# Homo sapiens STAP2, Signal-transducing adaptor protein 2 [Q9UGK3]

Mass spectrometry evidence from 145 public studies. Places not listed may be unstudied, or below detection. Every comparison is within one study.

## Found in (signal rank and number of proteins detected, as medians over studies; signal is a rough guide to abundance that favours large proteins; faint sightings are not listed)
- OE33 cells [rank 920 of 3700 (1 study)]
- urinary bladder [rank 1100 of 4600 (1 study)]
- skin organoid epidermis [rank 1800 of 7100 (1 study)]
- organotypic epidermis [rank 2000 of 6700 (1 study)]
- SW620 cells [rank 2100 of 6500 (1 study)]
- colon goblet cells [rank 2200 of 6800 (1 study)]
- skin [rank 1700 of 4300 (4 studies, 1100 to 3000)]
- epidermis of skin equivalent [rank 1600 of 3700 (1 study)]
- limbal epithelial stem cells [rank 1800 of 4100 (1 study)]
- mammary epithelial and breast cancer cell lines [rank 1800 of 4300 (1 study)]
- embryoid bodies [rank 2600 of 8900 (1 study)]
- LNCaP AI cells [rank 2400 of 6700 (1 study)]
- intestinal organoid monolayers (Homo sapiens with microbial community) [rank 2500 of 6300 (1 study)]
- stratum corneum [rank 1900 of 3500 (1 study)]
- A431 cells [rank 2900 of 7900 (1 study)]
- esophageal epithelium [rank 1700 of 2500 (1 study)]
- HCT-15 cells [rank 2600 of 5900 (2 studies, 1300 to 3900)]
- T47D cells [rank 2600 of 5600 (3 studies, 1800 to 3200)]
- Hep3B2.1-7 cells [rank 2800 of 6600 (1 study)]
- KM12L4a cells [rank 2700 of 5600 (1 study)]
- MDA-MB-468 cells [rank 2900 of 6700 (3 studies, 2700 to 4900)]
- bronchial epithelial cells (Homo sapiens with Severe acute respiratory syndrome-related coronavirus) [rank 2600 of 5400 (1 study)]
- HaCaT cells (Homo sapiens with Human alphaherpesvirus 1) [rank 2700 of 5800 (1 study)]
- MCF-7 cells [rank 3100 of 7300 (12 studies, middle half 2600 to 3400)]
- bronchial epithelial cells (Homo sapiens with Severe acute respiratory syndrome coronavirus 2) [rank 2700 of 5400 (1 study)]
- jejunal enterocytes [rank 2900 of 6200 (1 study)]
- colon organoids [rank 3300 of 7500 (1 study)]
- cultured breast cell line [rank 3200 of 6900 (1 study)]
- KM12C cells [rank 3200 of 6800 (1 study)]
- colorectal tumor [rank 3900 of 10000 (1 study)]
- bronchial epithelial cells [rank 2900 of 5500 (1 study)]
- BT-474 cells [rank 3000 of 6100 (3 studies, 2300 to 4200)]
- urothelial cells (Homo sapiens with BK polyomavirus) [rank 3400 of 7500 (1 study)]
- sperm [rank 3200 of 6800 (2 studies, 3000 to 3400)]
- EGI-1 cells [rank 3100 of 5800 (1 study)]
- NCI-H292 cells [rank 3100 of 6000 (1 study)]
- Panc 10.05 cells [rank 3000 of 5500 (1 study)]
- patient-derived tumoroids [rank 3400 of 6600 (1 study)]
- prostate cancer organoids [rank 3500 of 7100 (1 study)]
- urothelial cells [rank 3600 of 7500 (1 study)]
- HaCaT cells [rank 3500 of 7100 (4 studies, 2400 to 5000)]
- KM12SM cells [rank 3400 of 6700 (1 study)]
- GP2d cells [rank 3300 of 6200 (1 study)]
- transplanted colon organoids [rank 2900 of 4700 (1 study)]
- OECM-1 cells [rank 3500 of 6700 (1 study)]
- 22Rv1 cells [rank 3700 of 7300 (1 study)]
- SNU-C5 cells (Homo sapiens with Escherichia coli) [rank 4200 of 9100 (1 study)]
- luminal progenitor cells [rank 3400 of 5800 (1 study)]
- Caco-2 cells [rank 3300 of 5800 (2 studies, 2400 to 4300)]
- keratinocytes [rank 3100 of 4900 (1 study)]
- H441 cells [rank 3900 of 7700 (2 studies, 3800 to 4000)]
- jejunal mucosa [rank 3500 of 6400 (1 study)]
- MCF10A cells [rank 3800 of 7300 (4 studies, 3200 to 5300)]
- HepG2 cells [rank 4000 of 8200 (7 studies, 3500 to 5300)]
- cancer cell lines [rank 3600 of 6600 (1 study)]
- DLD-1 cells [rank 4300 of 9300 (2 studies, 2200 to 6400)]
- SNU-C5 cells [rank 4000 of 8000 (1 study)]
- HBEC3-KT cells [rank 3100 of 4600 (1 study)]
- SW480 cells [rank 4200 of 8500 (3 studies, 3600 to 4600)]
- LNCaP cells [rank 3600 of 6400 (4 studies, 2500 to 3700)]
- SW1463 cells [rank 4200 of 8600 (1 study)]
- foreskin fibroblasts [rank 4300 of 8800 (1 study)]
- PC-3 cells [rank 4100 of 7900 (2 studies, 3800 to 4400)]
- Caco-2 cells (Homo sapiens with Severe acute respiratory syndrome coronavirus 2) [rank 3600 of 6100 (2 studies, 3000 to 4300)]
- esophagus [rank 3600 of 5900 (2 studies, 3200 to 4000)]
- embryonic stem cells [rank 4200 of 8100 (2 studies, 3400 to 5000)]
- SUM159PT cells [rank 3700 of 6000 (2 studies, 3500 to 3800)]
- liver spheroids [rank 3700 of 5900 (1 study)]
- MCF7 and T47D cells [rank 4100 of 7400 (1 study)]
- HT-29 cells [rank 4700 of 9400 (2 studies, 4000 to 5300)]
- colon mucosa [rank 3400 of 4900 (1 study)]
- liver metastasis [rank 4000 of 7000 (1 study)]
- intestinal epithelial cell monolayers [rank 3600 of 5500 (1 study)]
- SNU-423 cells [rank 4000 of 6600 (1 study)]
- LS1034 cells [rank 4400 of 7900 (1 study)]
- LM2 cells [rank 4100 of 7100 (1 study)]
- HPAC cells [rank 3900 of 6100 (1 study)]
- NCI-H660 cells [rank 4800 of 9500 (1 study)]
- colorectal cancer organoids [rank 4000 of 6300 (2 studies, 3800 to 4200)]
- MEL202 R625G-DEG cells [rank 4500 of 7900 (1 study)]
- SW1990 cells [rank 4300 of 7000 (1 study)]
- kidney [rank 4100 of 6400 (1 study)]
- prostate cancer cells [rank 5000 of 9600 (1 study)]
- LS174T cells [rank 4000 of 6000 (1 study)]
- liver [rank 4300 of 7000 (3 studies, 3400 to 4600)]
- MDA-MB-231 cells [rank 5000 of 9300 (4 studies, 3900 to 6100)]
- head and neck squamous cell carcinoma tumor [rank 5000 of 9200 (1 study)]
- melanoma cells [rank 4500 of 7400 (1 study)]
- BT-20 cells [rank 4700 of 8100 (1 study)]
- JJN-3 cells [rank 5000 of 8400 (1 study)]
- LS180 cells [rank 5700 of 11000 (1 study)]
- enteroids [rank 4400 of 6300 (1 study)]
- renal proximal tubular epithelial cells [rank 4800 of 7500 (1 study)]
- Calu-3 cells (Homo sapiens with Severe acute respiratory syndrome coronavirus 2) [rank 4700 of 7400 (2 studies, 4700 to 4800)]
- renal proximal tubular epithelial cells (Homo sapiens with BK polyomavirus) [rank 4800 of 7500 (1 study)]
- 1321N1 cells [rank 5800 of 11000 (1 study)]
- Jurkat cells [rank 4900 of 7500 (1 study)]
- KM12 cells [rank 4600 of 6700 (1 study)]
- T24 cells [rank 5100 of 7700 (2 studies, 3500 to 6700)]
- lentoid bodies [rank 5500 of 8700 (1 study)]
- induced pluripotent stem cells [rank 5300 of 8000 (3 studies, 5200 to 5500)]
- SU.86.86 cells [rank 5400 of 7900 (1 study)]
- ARPE-19 cells [rank 5600 of 8300 (1 study)]
- HCT116 cells [rank 6500 of 11000 (1 study)]
- kidney tubular epithelial cells [rank 6100 of 9200 (1 study)]
- lung [rank 6400 of 9800 (2 studies, 5600 to 7100)]
- Huh7 cells [rank 6300 of 9500 (2 studies, 5200 to 7500)]

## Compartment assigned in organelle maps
- cytosol [NCI-H727 cells]

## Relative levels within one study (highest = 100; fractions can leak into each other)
- HCC1187 cells 100, LCC2 cells 52, MCF7 cells 52, HCC1954 cells 48, down to BT-549 cells 23
- HCC2157 cells 100, SUM185PE cells 97, MDA-MB-468 cells 57, HCC1937 cells 54, down to BT-549 cells 26
- embryoid bodies 100, embryonic stem cells 73, foreskin fibroblasts 52
- SUP-B15 cells 100, CCRF-SB cells 69, COG-LL-356h cells 67, HAL-01 cells 49, down to MOLT-13 cells 4
- Hep3B cells 100, HepG2 cells 27, HuH-1 cells 20, PLC/PRF/5 cells 16, down to SNU-387 cells 1
- A431 cells 100, MCF7 cells 76, NCI-H1975 cells 15, LPS141 cells 14, down to SK-MEL-147 cells 12
- Panc 10.05 cells 100, HPAC cells 62, SW1990 cells 50, AsPC-1 cells 25
- MCF7 cells 100, LNCaP cells 22, HepG2 cells 14, A549 cells 11, down to HEK293 cells 2
- Hep3B cells 100, HepG2 cells 27, HuH-1 cells 20, PLC/PRF/5 cells 16, down to PH5CM-LTb1 cells 1

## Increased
- extracellular vesicles isolated from human amniotic fluid | term vs second trimester gestation | 1.5× (n=6)
- human Caco-2 cells | TNFa-mix vs untreated | 1.8× (n=6)
- human Calu-3 cells | SARS-CoV-2 infection (24 h) vs mock | 1.4× (n=3)
- human clear cell renal cell carcinoma (ccRCC) cell line cells | STBD1 siRNA knockdown vs control siRNA | 1.5× (n=3)
- differentiated epithelial cells of human colon organoids grown in vitro vs stem cells of human colon organoids grown in vitro | differentiated cells vs stem cells | 1.5× (n=3)
- embryoid bodies differentiated from human HS980 embryonic stem cells vs human HS980 embryonic stem cells | embryoid body differentiation vs undifferentiated stem cells | 1.4× (n=3)
- pan-cytokeratin-positive keratinocytes laser-microdissected from FFPE skin biopsies of people | DRESS vs healthy skin | 1.6× (n=5)
- human Huh7 hepatoma cells | 10 mM FAC with copper vs untreated | 1.5× (n=4)
- human induced pluripotent stem cells 201B7 vs human dermal fibroblasts HDF1388 in culture | iPSC 201B7 vs parental dermal fibroblasts | quantified only in iPSC (n=3)
- human induced pluripotent stem cells differentiated into keratinocytes in culture | day 17 of differentiation vs day 0 | 4.7× (n=5)
- human Ff-I01 iPSCs differentiated into hepatocyte-like cells in 2D culture | day 21 of differentiation vs day 0 iPSCs | 3.6× (n=3)
- early-stage non-small cell lung cancer tumours | squamous cell carcinoma vs adenocarcinoma | 1.4× (n=32)
- human MDA-MB-231 breast cancer cells | palbociclib (7 days) vs DMSO, in serum-containing medium | 1.4× (n=2)
- human MM.1S multiple myeloma cells | pomalidomide (24 h) vs DMSO | 2× (n=2)
- human MM.1S multiple myeloma cells | YKL-06-102 (24 h) vs DMSO | 1.8× (n=2)
- human NCI-H1944 lung adenocarcinoma cells | IFN-γ (24 h) vs no IFN-γ, both with PTP4A1 siRNA | 1.5× (n=3)
- human PANC-1 pancreatic cancer cells | RMC-7977 (168 h) vs DMSO | 1.7× (n=3)
- pancreatic cells differentiated in vitro from human embryonic stem cell line HUES8 | day 59 duct-like organoids vs day 13 pancreatic progenitors | 1.6× (n=3)
- human SNU-C5 colorectal cancer cells | IFNγ priming vs no priming, both infected with EPEC-1 for 2 h | 1.3× (n=2)
- human SW620 colorectal adenocarcinoma cells vs human SW480 colorectal adenocarcinoma cells | SW620 vs SW480 cells | 1.8× (n=3)
- human SW620 colorectal adenocarcinoma cells | Pladienolide B (1.5 nM, 48 h) vs untreated | 1.5× (n=3)
- human VCaP prostate cancer cells after 2 days in hormone-deprived medium | 1 nM R1881 for 28 h vs DMSO | 2× (n=3)

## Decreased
- human 22Rv1 prostate cancer cells vs human RWPE-1 benign prostate epithelial cells | 22Rv1 prostate cancer cells vs benign RWPE-1 cells, both in MEM | 3.8× (n=3)
- human A673 Ewing sarcoma cells with doxycycline-inducible EWSR1-FLI1 shRNA | doxycycline-induced EWSR1-FLI1 knockdown vs untreated | 2× (n=3)
- esophageal biopsies from humans | Barrett's esophagus vs normal esophagus | 1.9× (n=5)
- human EW-3 Ewing sarcoma cells with doxycycline-inducible EWSR1-ERG shRNA | doxycycline-induced EWSR1-ERG knockdown vs untreated | 1.7× (n=3)
- human Hep3B hepatoma cells with endogenous PNPLA3 (HiBiT-tagged) | PNPLA3-I148M vs wild-type PNPLA3 | 1.4× (n=8)
- human hiPSC-derived Ngn2-induced neurons vs human hiPSCs | Ngn2-induced neurons (18 days) vs hiPSCs | 20× (n=2)
- human KOLF2.1J iPSCs differentiated into neurons in culture | day 3 of neuronal differentiation vs undifferentiated iPSCs | 4.1× (n=5)
- human KOLF2.1J iPSCs differentiated into neurons in culture | day 7 of neuronal differentiation vs undifferentiated iPSCs | quantified only in day 0 (n=5)
- human KOLF2.1J iPSCs differentiated into neurons in culture | day 10 of neuronal differentiation vs undifferentiated iPSCs | quantified only in day 0 (n=5)
- human KOLF2.1J iPSCs differentiated into neurons in culture | day 14 of neuronal differentiation vs undifferentiated iPSCs | quantified only in day 0 (n=5)
- human KOLF2.1J iPSCs differentiated into neurons in culture | day 21 of neuronal differentiation vs undifferentiated iPSCs | quantified only in day 0 (n=5)
- human JMSU1 bladder cancer cells | erdafitinib-resistant vs parental | 1.5× (n=3)
- human LNCaP prostate cancer cells vs human RWPE-1 benign prostate epithelial cells | LNCaP prostate cancer cells vs benign RWPE-1 cells, both in MEM | 2× (n=3)
- human LNCaP cells | compound T (48 h) vs DMSO | 2.2× (n=3)
- human MCF7 breast cancer cells | STARD7 shRNA knockdown vs control shRNA | 1.5× (n=3)
- human PC3 prostate cancer cells vs human RWPE-1 benign prostate epithelial cells | PC3 prostate cancer cells vs benign RWPE-1 cells, both in MEM | 2.6× (n=3)
- human RWPE-1 benign prostate epithelial cells | KSFM vs MEM culture medium in RWPE-1 cells | 2.2× (n=3)
- in vitro differentiated human SGBS adipocytes | 10 µM TBBPA vs DMSO (8 days) | quantified only in DMSO 8 days (n=4)
- human U251 glioblastoma cells under continuous temozolomide treatment | temozolomide for 6 days vs untreated | 1.8× (n=5)

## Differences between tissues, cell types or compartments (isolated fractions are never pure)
- Homo sapiens | foreskin fibroblasts vs HS980 embryonic stem cells | 1.4× lower (n=3)
- Homo sapiens | HCT116 vs HCT15 cells, both with BSA vehicle | quantified only in HCT15 BSA (n=6)
- Homo sapiens | HepG2 cells vs PH5CH hepatocytes | 7.7× higher (n=3)

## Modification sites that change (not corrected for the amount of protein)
- S289 phosphorylation (Q9UGK3): human pluripotent stem cells differentiating into cerebral organoids | 4 days vs 0 min of differentiation | 2.4× lower (n=4)
- S289 phosphorylation (Q9UGK3): human pluripotent stem cells differentiating into cerebral organoids | 8 days vs 0 min of differentiation | 2.3× lower (n=4)
- Y250 phosphorylation (Q9UGK3): human BL-2 Burkitt lymphoma cells | 30 min anti-IgM stimulation vs unstimulated, both with DMSO solvent | 2.1× higher (n=2)